# ceh-92 C. Elegans Homeobox in Caenorhabditis elegans [Q95Q08]

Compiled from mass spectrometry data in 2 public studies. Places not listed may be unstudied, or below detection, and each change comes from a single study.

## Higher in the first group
  tif-1A RNAi vs control RNAi at adult day 12 — whole adult Caenorhabditis elegans worms fed E. coli HT115 — quantified only in tif-1A day 12 (n=5)

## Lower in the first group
  adult day 12 vs adult day 2, both control RNAi — whole adult Caenorhabditis elegans worms fed E. coli HT115 — quantified only in control day 2 (n=5)

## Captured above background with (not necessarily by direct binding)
  DAF-16::TurboID pull-down in daf-2(e1370) vs control line pull-down — streptavidin pull-downs of biotinylated proteins from whole Caenorhabditis elegans animals — quantified only in DAF-16 daf-2 (n=3)